Saccharomyces cerevisiae ARC40 (Actin-related protein 2/3 complex subunit 1)

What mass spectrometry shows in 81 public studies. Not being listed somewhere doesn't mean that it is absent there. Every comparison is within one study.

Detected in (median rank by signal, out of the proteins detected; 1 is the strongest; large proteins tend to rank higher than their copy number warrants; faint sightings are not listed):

* cultured cells: #820 of 3200 (76 studies, middle half 690 to 1100)
* meiotic cells: #790 of 2600 (1 study)
* colonies: #950 of 2500 (1 study)

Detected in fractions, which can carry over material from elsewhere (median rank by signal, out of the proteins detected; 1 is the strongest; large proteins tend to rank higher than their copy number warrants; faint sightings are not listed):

* cultured cells, 78,000 g pellet: #470 of 2800 (1 study)
* cultured cells, soluble fraction: #550 of 2700 (2 studies, 450 to 640)
* cultured cells, 24,000 g pellet: #740 of 3400 (1 study)
* cultured cells, cytosol: #680 of 2600 (1 study)
* cultured cells, insoluble fraction: #860 of 3000 (2 studies, 820 to 900)
* cultured cells, 12,000 g pellet: #1000 of 3600 (1 study)
* cultured cells, 1,000 g pellet: #1100 of 3900 (1 study)
* cultured cells, mitochondria: #1200 of 4100 (1 study)

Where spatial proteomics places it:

* actin-associated: yeast cells
* actin cytoskeleton: yeast cells

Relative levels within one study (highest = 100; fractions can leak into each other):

* fractions of cultured cells: crude membranes 100, whole 76, ER membranes, Rtn1 immunoisolation 24, carbonate-washed membranes 18
* fractions of cultured cells: 100 kDa filter retentate 100, 50 kDa filter retentate 18, 30 kDa filter retentate 16

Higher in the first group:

* tunicamycin (4 h) vs untreated [wild-type Saccharomyces cerevisiae cells grown in SCD medium]: 1.6-fold (n=4)
* desiccated and rehydrated soluble fraction vs total lysate [clarified lysate of Saccharomyces cerevisiae BY4742 cells from log-phase culture]: 1.8-fold (n=3)

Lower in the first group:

* oleate vs glucose as carbon source [whole cells of Saccharomyces cerevisiae strain BY4741]: 1.5-fold (n=4)

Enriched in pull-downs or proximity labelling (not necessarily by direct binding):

* eGFP-Atg8 pull-down (wild-type Ede1) vs untagged control [anti-GFP pull-downs from rapamycin-treated Saccharomyces cerevisiae cells]: quantified only in Atg8 with Ede1 (n=4)